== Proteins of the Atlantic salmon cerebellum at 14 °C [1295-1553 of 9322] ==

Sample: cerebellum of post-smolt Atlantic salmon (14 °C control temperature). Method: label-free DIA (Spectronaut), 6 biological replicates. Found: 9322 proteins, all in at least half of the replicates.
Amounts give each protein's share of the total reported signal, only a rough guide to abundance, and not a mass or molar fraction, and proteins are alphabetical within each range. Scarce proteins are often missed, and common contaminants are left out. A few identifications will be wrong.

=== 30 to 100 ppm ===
ADHX (S-(hydroxymethyl)glutathione dehydrogenase); aldh6a1 (Methylmalonate-semialdehyde dehydrogenase [acylating], mitochondrial isoform X2); AN32E (Acidic leucine-rich nuclear phosphoprotein 32 family member); ANXA3 (Annexin); anxa6 (Annexin); ap2m1 (AP-2 complex subunit mu-1 isoform X1); ap3b2 (AP-3 complex subunit beta-2 isoform X1); apeh (Acylamino-acid-releasing enzyme); API5 (Apoptosis inhibitor 5); atad3 (ATPase family AAA domain-containing protein 3 isoform X1); c9 (Complement component C9); CALR (Calreticulin); CAPZB (F-actin-capping protein subunit beta); cata (Catalase); CN37 (2',3'-cyclic-nucleotide 3'-phosphodiesterase); col1a2 (Collagen alpha-2(I) chain isoform X1); COPG2 (Coatomer subunit gamma); csn7a (COP9 signalosome complex subunit 7a isoform X1); CX6B1 (Cytochrome c oxidase subunit); CYTB (Cystatin-B); dhx9 (RNA helicase); DPP3 (Dipeptidyl peptidase 3); E2IG5 (E2-induced gene 5 protein homolog); EF1B (Elongation factor 1-beta); EF1D (Elongation factor 1-delta); EIF3I (Eukaryotic translation initiation factor 3 subunit I); ESTD (S-formylglutathione hydrolase); FLOT1 (Flotillin); FPPS (Farnesyl pyrophosphate synthase).
GALK2 (N-acetylgalactosamine kinase); GBG2 (Guanine nucleotide-binding protein subunit gamma); glo1 (Lactoylglutathione lyase); GMDS (GDP-mannose 4,6-dehydratase); HINT1 (Histidine triad nucleotide-binding protein 1); hnrh3 (Heterogeneous nuclear ribonucleoprotein H3 isoform X1); hnrll (Heterogeneous nuclear ribonucleoprotein L-like isoform X1); iars (isoleucine--tRNA ligase); igsf8 (Immunoglobulin superfamily member 8); KAT3 (Kynurenine--oxoglutarate transaminase 3); KPRA (Phosphoribosyl pyrophosphate synthetase-associated protein 1); LANC2 (LanC-like protein 2); LOC100136416 (carnitine O-palmitoyltransferase); LOC100136539 (Glycerol-3-phosphate dehydrogenase); LOC100194679 (26S proteasome non-ATPase regulatory subunit 4); LOC100194712 (2-oxoisovalerate dehydrogenase subunit beta, mitochondrial); LOC100194734 (Glutathione peroxidase); LOC100380663 (Myosin-11 isoform X1); LOC100380683 (Synaptic vesicle glycoprotein 2B); LOC100380713 (TRPM8 channel-associated factor homolog); LOC100380736 (Protein arginine N-methyltransferase 5); LOC106560346 (Proteasome subunit alpha type); LOC106560692 (ATP-dependent RNA helicase); LOC106560703 (Nucleosome assembly protein 1-like 4 isoform X1); LOC106561021 (Dihydrolipoyl dehydrogenase); LOC106561641 (Contactin-1a-like); LOC106561966 (26S protease regulatory subunit 6A-B-like isoform X1); LOC106562063 (Adenine phosphoribosyltransferase); LOC106562343 (Xaa-Pro dipeptidase-like).
LOC106562908 (calcium/calmodulin-dependent protein kinase); LOC106563448 (Spectrin beta chain); LOC106563517 (60S acidic ribosomal protein P2); LOC106563948 (Mothers against decapentaplegic homolog); LOC106564548 (Serine hydrolase-like protein); LOC106564662 (BUB3-interacting and GLEBS motif-containing protein ZNF207-like isoform X1); LOC106564790 (Son of sevenless homolog 1-like isoform X1); LOC106564882 (Protein kinase C); LOC106565168 (Protein bassoon-like isoform X1); LOC106565230 (Eukaryotic translation initiation factor 4B-like isoform X1); LOC106565986 (CaM kinase-like vesicle-associated protein); LOC106566142 (Dynactin subunit 2-like); LOC106566189 (Keratin, type II cytoskeletal 8-like isoform X1); LOC106566779 (Monoglyceride lipase-like isoform X1); LOC106566792 (Protein bassoon-like isoform X1); LOC106567026 (HECT-type E3 ubiquitin transferase); LOC106567055 (Proliferation-associated protein 2G4-like); LOC106567344 (DnaJ homolog subfamily C member 5-like isoform X1); LOC106567497 (Heat shock 70 kDa protein 4-like); LOC106568174 (Amino acid transporter); LOC106568663 (LIM zinc-binding domain-containing Nebulette-like); LOC106568826 (La-related protein 4B-like isoform X1); LOC106568828 (WD repeat-containing protein 37-like isoform X1); LOC106568830 (ATP-dependent 6-phosphofructokinase); LOC106568845 (Long-chain-fatty-acid--CoA ligase 3-like); LOC106568905 (Glycogen debranching enzyme); LOC106569219 (Contactin-associated protein-like 2 isoform X1); LOC106569255 (Uroporphyrinogen decarboxylase); LOC106569508 (Glutamate decarboxylase 1-like isoform X1).
LOC106569753 (Far upstream element-binding protein 1-like isoform X1); LOC106570016 (Microtubule-actin cross-linking factor 1-like isoform X1); LOC106570504 (Ras-related protein Rab-5A-like); LOC106570629 (Programmed cell death 6-interacting protein-like); LOC106570705 (Hippocalcin-like protein 4); LOC106571303 (Protein-L-isoaspartate(D-aspartate) O-methyltransferase-like isoform X1); LOC106571429 (EH domain-containing protein 3-like isoform X1); LOC106571571 (Methylmalonate-semialdehyde dehydrogenase [acylating], mitochondrial-like isoform X1); LOC106571666 (Gephyrin isoform X1); LOC106572676 (ADP-ribosylation factor); LOC106572696 (Prostaglandin E synthase 3-like isoform X1); LOC106572918 (Host cell factor 1-like isoform X1); LOC106572971 (Ubiquitin-like modifier-activating enzyme 1); LOC106573702 (Cadherin-13-like isoform X1); LOC106573924 (Paralemmin-1-like isoform X1); LOC106575500 (RNA helicase); LOC106575956 (C-type natriuretic peptide 1-like); LOC106576204 (Potassium voltage-gated channel subfamily D member 2-like); LOC106576932 (Heat shock 70 kDa protein 12A-like isoform X1); LOC106577218 (40S ribosomal protein S24); LOC106578148 (Cytochrome P450 26B1); LOC106578170 (Fibrinogen beta chain-like); LOC106578174 (Tripartite motif-containing protein 2-like isoform X1); LOC106578327 (Eukaryotic translation initiation factor 3 subunit C); LOC106578644 (Ubiquitin-like modifier-activating enzyme 5); LOC106579049 (Uncharacterized protein LOC106579049); LOC106579977 (Endophilin-B2-like isoform X1); LOC106580402 (Ras-related protein Rab-3); LOC106580419 (Bacteriophage SPP1 adsorption protein YueB-like isoform X1).
LOC106580620 (Succinyl-CoA:3-ketoacid-coenzyme A transferase); LOC106580622 (Uncharacterized protein LOC106580622); LOC106580783 (Adapter molecule crk-like); LOC106580807 (Semaphorin-7A-like); LOC106580848 (Sodium/calcium exchanger 2-like); LOC106581152 (Neural cell adhesion molecule 1-like isoform X1); LOC106581211 (Flotillin); LOC106581329 (von Willebrand factor A domain-containing protein 5A-like isoform X1); LOC106581456 (GMP synthase (glutamine-hydrolyzing)); LOC106582101 (Immunoglobulin superfamily member 3-like isoform X1); LOC106582262 (Nck-associated protein 1-like isoform X1); LOC106582469 (Myelin-associated glycoprotein-like isoform X1); LOC106582552 (Small ubiquitin-related modifier); LOC106583177 (Exportin-2); LOC106583258 (NADH-cytochrome b5 reductase); LOC106583361 (ERC protein 2-like); LOC106583413 (WD repeat-containing protein 1-like isoform X1); LOC106583524 (Metabotropic glutamate receptor 2-like); LOC106584953 (Spectrin beta chain); LOC106585012 (Transitional endoplasmic reticulum ATPase); LOC106585454 (Protein SET-like); LOC106585469 (Calcium-transporting ATPase); LOC106585991 (Transducin-like enhancer protein 4); LOC106586143 (glutaminase); LOC106586225 (Cytoplasmic dynein 1 intermediate chain 2-like isoform X1); LOC106586637 (Lysophosphatidic acid phosphatase type 6-like); LOC106587279 (Dynein light intermediate chain); LOC106587750 (Tumor suppressor p53-binding protein 1-like); LOC106588328 (Protein disulfide-isomerase).
LOC106588346 (RNA helicase); LOC106588453 (Epsin-1-like isoform X1); LOC106588564 (Hepatoma-derived growth factor-like isoform X1); LOC106588702 (NADH dehydrogenase [ubiquinone] iron-sulfur protein 6, mitochondrial); LOC106589296 (26S proteasome non-ATPase regulatory subunit 11B); LOC106589410 (Protein phosphatase 1B-like isoform X1); LOC106589470 (WW domain-binding protein 2-like); LOC106589546 (Mitochondrial import receptor subunit TOM22 homolog); LOC106589644 (Cytochrome c oxidase assembly factor 3); LOC106590334 (Guanine nucleotide-binding protein G(Olf) subunit alpha isoform X1); LOC106590724 (Cytoplasmic FMR1-interacting protein); LOC106592795 (Endophilin-A1-like); LOC106593034 (STIP1 homology and U box-containing protein 1-like); LOC106596057 (NADH dehydrogenase [ubiquinone] 1 beta subcomplex subunit 8, mitochondrial); LOC106596074 (Vimentin-like); LOC106597314 (C-type lectin lectoxin-Thr1-like); LOC106598183 (Arf-GAP domain and FG repeat-containing protein 1-like isoform X1); LOC106598398 (Spectrin beta chain, non-erythrocytic 1-like); LOC106599303 (Contactin-associated protein-like 2); LOC106599529 (receptor protein-tyrosine kinase); LOC106599706 (Cadherin-2-like); LOC106599798 (Microtubule-associated protein RP/EB family member 2-like isoform X1); LOC106600195 (Uncharacterized protein si:ch211-91p5.3 isoform X1); LOC106600565 (Calcium-binding mitochondrial carrier protein SCaMC-1-like); LOC106600640 (Rab11 family-interacting protein 1-like isoform X1); LOC106600760 (Potassium voltage-gated channel subfamily C member 1-like isoform X1); LOC106600937 (26S proteasome non-ATPase regulatory subunit 11 isoform X1); LOC106601422 (THO complex subunit 4-like isoform X1); LOC106602564 (Fibrinogen gamma chain-like).
LOC106603271 (acetyl-CoA carboxylase); LOC106603358 (Tubulin polymerization-promoting protein family member 3-like); LOC106603642 (Cell adhesion molecule 1-like isoform X1); LOC106603778 (CAP-Gly domain-containing linker protein 2-like isoform X1); LOC106603903 (C-terminal-binding protein 1-like isoform X1); LOC106603953 (Carbonic anhydrase); LOC106604323 (ribose-phosphate diphosphokinase); LOC106605158 (Upstream stimulatory factor 2-like isoform X1); LOC106605538 (Cytosolic non-specific dipeptidase-like); LOC106606037 (Endoplasmic reticulum resident protein 44-like); LOC106606054 (Pyruvate dehydrogenase [acetyl-transferring]-phosphatase 1, mitochondrial-like); LOC106606332 (Vesicular glutamate transporter 1-like); LOC106606379 (GTPase HRas-like); LOC106606510 (Heat shock protein 75 kDa, mitochondrial-like); LOC106606585 (TOM1-like protein 2); LOC106607023 (Mucin-17-like isoform X1); LOC106607273 (SH3 and cysteine-rich domain-containing protein 2-like); LOC106607509 (Importin subunit beta-1 isoform X1); LOC106607745 (Ankyrin-3-like isoform X1); LOC106607944 (Clathrin coat assembly protein AP180-like isoform X1); LOC106608594 (Branchpoint-bridging protein); LOC106608640 (Rap1 GTPase-GDP dissociation stimulator 1-like isoform X1); LOC106608986 (Protein NDRG2); LOC106609461 (Nuclear receptor-interacting protein 2-like); LOC106609595 (Protein piccolo-like); LOC106610366 (S-methyl-5'-thioadenosine phosphorylase); LOC106610670 (Protein quaking-A-like isoform X1); LOC106611514 (Septin); LOC106611699 (Glyoxylate reductase/hydroxypyruvate reductase-like).
LOC106611724 (RNA-binding motif protein, X chromosome-like isoform X1); LOC106612604 (Sodium/calcium exchanger 2-like); LOC106612686 (A-kinase anchor protein 12-like); LOC106612990 (High mobility group nucleosome-binding domain-containing protein 3-like isoform X1); LOC106613145 (von Willebrand factor A domain-containing protein 5A-like isoform X1); LOC106613487 (Profilin); LOC106613511 (Dynamin-like 120 kDa protein, mitochondrial); LOC106613698 (Ras-related protein Rab-8A); lonp1 (Lon protease homolog, mitochondrial); mfn2 (Mitofusin-2); mtx2 (Metaxin-2 isoform X1); NDUS1 (NADH-ubiquinone oxidoreductase 75 kDa subunit, mitochondrial); NDUS5 (NADH dehydrogenase [ubiquinone] iron-sulfur protein 5); NFS1 (cysteine desulfurase); PAK3 (non-specific serine/threonine protein kinase); PDIA6 (Protein disulfide-isomerase A6); pithd1 (PITH domain-containing protein 1); plcb4 (1-phosphatidylinositol 4,5-bisphosphate phosphodiesterase); PLST (Plasticin); PPIH (Peptidyl-prolyl cis-trans isomerase); prkar1a (cAMP-dependent protein kinase type I-alpha regulatory subunit); PSB5 (Proteasome subunit beta); PSME1 (Proteasome activator complex subunit 1); PTPA (Serine/threonine-protein phosphatase 2A activator); QCR6 (Cytochrome b-c1 complex subunit 6, mitochondrial); QIL1 (MICOS complex subunit MIC13); RAP1B (small monomeric GTPase); RBBP4 (Histone-binding protein RBBP4); rbm45 (RNA-binding protein 45).
rbm8a (RNA-binding protein 8A); RL10 (60S ribosomal protein L10); RL10A (Ribosomal protein); RL30 (60S ribosomal protein L30); rogdi (Protein rogdi homolog); RS9 (40S ribosomal protein S9); RTN4 (Reticulon); S10I (Protein S100); SAP18 (Histone deacetylase complex subunit SAP18); sbp1 (Methanethiol oxidase); SF3A3 (Splicing factor 3A subunit 3); sf3b2 (Splicing factor 3B subunit 2 isoform X1); sfrs6 (Splicing factor, arginine/serine-rich 6 isoform X1); SMD2 (Small nuclear ribonucleoprotein Sm D2); smg1 (non-specific serine/threonine protein kinase); snx2 (Sorting nexin-2 isoform X1); SYFB (Phenylalanine--tRNA ligase beta subunit); syn3 (Synapsin-3); TADBP (TAR DNA-binding protein 43); TCTP (Translationally-controlled tumor like protein); TEBP (Prostaglandin E synthase 3); TMA20 (Malignant T-cell-amplified sequence); TPMT (thiopurine S-methyltransferase); tsfm (Elongation factor Ts, mitochondrial); vps39 (Vam6/Vps39-like protein isoform X1); vps45 (Vacuolar protein sorting-associated protein 45 isoform X1); Y3374 (Methyltransferase DDB_G0268948).